Oryza sativa Os03g0628900, Prefoldin subunit 4 [A0A8J8YMT8]

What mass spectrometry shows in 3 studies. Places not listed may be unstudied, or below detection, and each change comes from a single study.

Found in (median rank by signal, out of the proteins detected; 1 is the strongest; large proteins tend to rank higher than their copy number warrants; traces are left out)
- cultured cells | no. 1100 of 1900 (1 study)
- seedling | no. 1900 of 4200 (1 study)
- leaf | no. 4600 of 7500 (1 study)